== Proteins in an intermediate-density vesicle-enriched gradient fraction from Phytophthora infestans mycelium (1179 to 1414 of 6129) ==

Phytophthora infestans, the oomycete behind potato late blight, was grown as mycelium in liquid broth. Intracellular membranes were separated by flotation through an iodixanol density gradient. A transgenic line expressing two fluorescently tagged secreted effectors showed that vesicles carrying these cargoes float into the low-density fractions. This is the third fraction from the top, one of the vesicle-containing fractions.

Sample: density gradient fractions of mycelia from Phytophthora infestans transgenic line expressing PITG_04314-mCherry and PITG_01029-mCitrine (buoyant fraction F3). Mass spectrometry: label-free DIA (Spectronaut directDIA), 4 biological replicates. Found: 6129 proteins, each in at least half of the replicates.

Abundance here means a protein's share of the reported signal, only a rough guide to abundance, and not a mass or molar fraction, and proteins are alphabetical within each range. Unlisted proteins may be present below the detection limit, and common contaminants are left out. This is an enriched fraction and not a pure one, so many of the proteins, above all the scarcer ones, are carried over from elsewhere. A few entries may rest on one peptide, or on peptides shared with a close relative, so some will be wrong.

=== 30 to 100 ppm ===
gene,name
PITG_00034,"aldehyde dehydrogenase, putative"
PITG_00148,"programmed cell death 6-interacting protein, putative"
PITG_00172,"proteasome subunit alpha, putative"
PITG_00299,"alpha-1,3-mannosyltransferase, putative"
PITG_00302,phenylalanyl-tRNA synthetase beta chain
PITG_00401,"ribosome maturation protein SBDS, putative"
PITG_00451,"2-oxoisovalerate dehydrogenase subunit beta, mitochondrial precursor"
PITG_00564,conserved hypothetical protein
PITG_00588,"cathepsin, cysteine protease family C01A, putative"
PITG_00623,"4-aminobutyrate aminotransferase, putative"
PITG_00746,conserved hypothetical protein
PITG_00765,flagellar adenylate kinase
PITG_00923,"phospholipase D, Pi-PLD-like-3"
PITG_01036,phenylalanyl-tRNA synthetase alpha chain
PITG_01041,"60S acidic ribosomal protein P2, putative"
PITG_01082,"ran-specific GTPase-activating protein, putative"
PITG_01138,"beta-galactosidase, putative"
PITG_01244,conserved hypothetical protein
PITG_01246,conserved hypothetical protein
PITG_01313,conserved hypothetical protein
PITG_01317,conserved hypothetical protein
PITG_01322,myosin-like protein
PITG_01400,Argonaute3 (AGO3)
PITG_01453,"ubiquitin-specific protease, putative"
PITG_01457,conserved hypothetical protein
PITG_01616,"metalloprotease family M01, putative"
PITG_01619,"metalloprotease family M01, putative"
PITG_01761,"proline oxidase, putative"
PITG_01775,"protein phosphatase 2C, putative"
PITG_01846,"actin-related protein 2/3 complex subunit, putative"
PITG_01867,"splicing factor U2af large subunit, putative"
PITG_01923,conserved hypothetical protein
PITG_01985,iron/zinc purple acid phosphatase-like protein
PITG_02205,conserved hypothetical protein
PITG_02266,ER degradation-enhancing alpha-mannosidase-like protein
PITG_02268,conserved hypothetical protein
PITG_02344,5-oxoprolinase
PITG_02401,"phosphatidylinositol-3,4,5-trisphosphate 3-phosphatase, putative"
PITG_02420,"DNA-directed RNA polymerase I subunit RPA2, putative"
PITG_02423,"cysteine protease family C01A, putative"
PITG_02468,conserved hypothetical protein
PITG_02528,"elongator complex protein, putative"
PITG_02546,"ubiquitin carboxyl-terminal hydrolase, putative"
PITG_02577,conserved hypothetical protein
PITG_02673,conserved hypothetical protein
PITG_02687,conserved hypothetical protein
PITG_02783,"multiple inositol polyphosphate phosphatase 1, putative"
PITG_02824,Sulfate Permease (SulP) Family
PITG_02902,"carbohydrate esterase, putative"
PITG_02909,"carbohydrate-binding protein, putative"
PITG_02975,conserved hypothetical protein
PITG_02998,"S-adenosyl-L-methionine-dependent methyltransferase, putative"
PITG_03143,"indigoidine synthase A family protein, putative"
PITG_03177,conserved hypothetical protein
PITG_03245,conserved hypothetical protein
PITG_03303,conserved hypothetical protein
PITG_03308,conserved hypothetical protein
PITG_03371,"acyltransferase, putative"
PITG_03389,replication factor C subunit 4
PITG_03393,"autophagy-related protein, putative"
PITG_03440,malate synthase
PITG_03452,conserved hypothetical protein
PITG_03716,conserved hypothetical protein
PITG_03759,conserved hypothetical protein
PITG_03784,conserved hypothetical protein
PITG_03828,conserved hypothetical protein
PITG_03877,conserved hypothetical protein
PITG_03987,"DEAD/DEAH box RNA helicase, putative"
PITG_04427,conserved hypothetical protein
PITG_04468,Mitochondrial Carrier (MC) Family
PITG_04547,conserved hypothetical protein
PITG_04959,conserved hypothetical protein
PITG_05282,phosphatidylinositol-4-phosphate-5-kinase (PIPK-D1/GPCR-PIPK)
PITG_05318,"N-(5'-phosphoribosyl)anthranilate isomerase indole-3-glycerol-phosphate synthase, putative"
PITG_05386,Zinc (Zn2)-Iron (Fe2) Permease (ZIP) Family
PITG_05434,"importin subunit beta, putative"
PITG_05539,"carbon-nitrogen hydrolase, putative"
PITG_05637,"S-adenosylmethionine mitochondrial carrier protein, putative"
PITG_05638,"GTPase, putative"
PITG_05861,conserved hypothetical protein
PITG_05934,conserved hypothetical protein
PITG_06003,conserved hypothetical protein
PITG_06170,conserved hypothetical protein
PITG_06381,hypothetical protein
PITG_06408,conserved hypothetical protein
PITG_06410,conserved hypothetical protein
PITG_06554,"cytochrome P450, putative"
PITG_06597,"protein phosphatase 2A regulatory B subunit, putative"
PITG_06636,conserved hypothetical protein
PITG_06673,Major Facilitator Superfamily (MFS)
PITG_06753,"paired amphipathic helix protein Sin3, putative"
PITG_06766,conserved hypothetical protein
PITG_06860,ATP-binding Cassette (ABC) Superfamily
PITG_06871,ankyrin-like protein
PITG_06929,myotubularin-like protein
PITG_06992,"glucosidase 2 subunit beta, putative"
PITG_07011,conserved hypothetical protein
PITG_07017,conserved hypothetical protein
PITG_07028,"peptidyl-prolyl cis-trans isomerase, putative"
PITG_07155,conserved hypothetical protein
PITG_07160,"serine protease family S10, putative"
PITG_07197,"3-ketoacyl-CoA thiolase, mitochondrial"
PITG_07276,"exopolysaccharide phosphotransferase, putative"
PITG_07342,conserved hypothetical protein
PITG_07424,"cytochrome P450, putative"
PITG_07655,conserved hypothetical protein
PITG_07891,conserved hypothetical protein
PITG_07903,"26S proteasome non-ATPase regulatory subunit, putative"
PITG_07939,conserved hypothetical protein
PITG_08016,"vesicle-trafficking protein SEC22b, putative"
PITG_08548,conserved hypothetical protein
PITG_08580,conserved hypothetical protein
PITG_08747,Mitochondrial Carrier (MC) Family
PITG_08749,conserved hypothetical protein
PITG_08780,Sulfate Permease (SulP) Family
PITG_08898,"protein kinase, putative"
PITG_08901,"protein kinase, putative"
PITG_08997,"ATP-dependent RNA helicase DBP5, putative"
PITG_09440,conserved hypothetical protein
PITG_09482,conserved hypothetical protein
PITG_09504,"methionine aminopeptidase, putative"
PITG_09521,conserved hypothetical protein
PITG_09548,syntaxin-like protein
PITG_09576,"orotidine 5'-phosphate decarboxylase, putative"
PITG_09587,mannose-P-dolichol utilization defect 1 protein
PITG_09707,"mitochondrial import inner membrane translocase subunit Tim17, putative"
PITG_09898,ras-like protein
PITG_09941,myosin-like protein
PITG_10005,conserved hypothetical protein
PITG_10026,"phosphatidate cytidylyltransferase, putative"
PITG_10053,conserved hypothetical protein
PITG_10087,conserved hypothetical protein
PITG_10141,conserved hypothetical protein
PITG_10264,D-3-phosphoglycerate dehydrogenase
PITG_10513,"proteasome subunit alpha type-6, putative"
PITG_10649,conserved hypothetical protein
PITG_10929,"proteasome subunit alpha, putative"
PITG_10938,"protein phosphatase 2C, putative"
PITG_10969,pre-mRNA-processing-splicing factor 8
PITG_11065,"NAD-dependent malic enzyme, putative"
PITG_11127,"coatomer subunit delta, putative"
PITG_11161,"2-oxoisovalerate dehydrogenase alpha subunit, mitochondrial precursor"
PITG_11350,"PexRD2 family secreted RxLR effector peptide, putative"
PITG_11705,conserved hypothetical protein
PITG_11719,4-hydroxyphenylpyruvate dioxygenase
PITG_11723,"vacuolar protein sorting-associated protein, putative"
PITG_11750,"serine/threonine protein phosphatase 2A 59 kDa regulatory subunit B' gamma, putative"
PITG_11782,"calcium-binding protein, putative"
PITG_11923,"mitochondrial 39-S ribosomal protein L47, putative"
PITG_11969,ATP-binding Cassette (ABC) Superfamily
PITG_12037,"ferredoxin-dependent glutamate synthase, putative"
PITG_12193,50S ribosomal protein L1
PITG_12478,conserved hypothetical protein
PITG_12494,"transmembrane protein, putative"
PITG_12514,"bifunctional aspartokinase/homoserine dehydrogenase, putative"
PITG_12545,"croquemort-like mating protein M82, putative"
PITG_12887,conserved hypothetical protein
PITG_12904,conserved hypothetical protein
PITG_13002,Major Facilitator Superfamily (MFS)
PITG_13139,threonine synthase
PITG_13165,"D-3-phosphoglycerate dehydrogenase, putative"
PITG_13168,conserved hypothetical protein
PITG_13174,"translation initiation factor IF-2, putative"
PITG_13262,cystathionine beta-synthase
PITG_13373,conserved hypothetical protein
PITG_13395,P-type ATPase (P-ATPase) Superfamily
PITG_13415,"protein kinase, putative"
PITG_13596,biotin synthase
PITG_13666,conserved hypothetical protein
PITG_13905,"116 kDa U5 small nuclear ribonucleoprotein component, putative"
PITG_14133,"programmed cell death protein, putative"
PITG_14455,Cation Diffusion Facilitator (CDF) Family
PITG_14579,conserved hypothetical protein
PITG_14598,"prolyl endopeptidase, putative"
PITG_14608,"39S ribosomal protein L24, mitochondrial, putative"
PITG_14697,cystathionine beta-synthase
PITG_14712,cell division protease ftsH
PITG_14833,conserved hypothetical protein
PITG_14970,"protein kinase, putative"
PITG_15078,actin-like protein
PITG_15381,conserved hypothetical protein
PITG_15467,conserved hypothetical protein
PITG_15640,"peroxisomal 2,4-dienoyl-CoA reductase, putative"
PITG_15660,"mitochondrial carnitine/acylcarnitine carrier protein, putative"
PITG_15778,diphosphomevalonate decarboxylase
PITG_15848,conserved hypothetical protein
PITG_16015,"ribonuclease, putative"
PITG_16021,conserved hypothetical protein
PITG_16024,"riboflavin synthase subunit alpha, putative"
PITG_16041,conserved hypothetical protein
PITG_16062,conserved hypothetical protein
PITG_16078,conserved hypothetical protein
PITG_16117,conserved hypothetical protein
PITG_16499,"cytochrome P450, putative"
PITG_16792,nucleolar GTP-binding protein 2
PITG_16834,exodeoxyribonuclease
PITG_16900,cleft lip and palate transmembrane family protein
PITG_17042,protein RER1A
PITG_17607,"elongation factor Ts, putative"
PITG_17674,"5'-3' exoribonuclease 1, putative"
PITG_17730,conserved hypothetical protein
PITG_18004,conserved hypothetical protein
PITG_18049,"chromosome segregation protein, putative"
PITG_18187,sulfite reductase
PITG_18237,replication factor C subunit 2
PITG_18248,acetate kinase
PITG_18297,ATP-binding Cassette (ABC) Superfamily
PITG_18421,large subunit GTPase 1
PITG_18473,"3-phosphoinositide-dependent protein kinase, putative"
PITG_18545,tetrahydrofolate dehydrogenase
PITG_18632,
PITG_18650,proteasomal ubiquitin receptor ADRM1-like protein
PITG_18655,conserved hypothetical protein
PITG_18728,conserved hypothetical protein
PITG_19168,conserved hypothetical protein
PITG_19263,sulfite reductase
PITG_19514,conserved hypothetical protein
PITG_19531,"50S ribosomal protein L25, putative"
PITG_19535,"proteasome subunit beta, putative"
PITG_19604,elicitin-like protein
PITG_20201,divalent anion:Na symporter (DASS) family protein
PITG_20319,"glycoside hydrolase, putative"
PITG_20384,conserved hypothetical protein
PITG_20463,"vacuolar protein sorting-associated protein 33A, putative"
PITG_20465,"fructokinase, putative"
PITG_20717,conserved hypothetical protein
PITG_20727,conserved hypothetical protein
PITG_20792,"soluble calcium-activated nucleotidase, putative"
PITG_20849,"alcohol dehydrogenase, putative"
PITG_21128,"succinyl CoA transferase, putative"
PITG_21151,Annexin (Annexin) Family
PITG_21377,conserved hypothetical protein
PITG_21410,elicitin-like protein INF4
PITG_22743,"dihydrolipoyllysine-residue succinyltransferase component of 2-oxoglutarate dehydrogenase complex, putative"
PITG_23192,"small nuclear ribonucleoprotein F, putative"
PITG_23204,"ubiquitin-activating enzyme (E1), putative"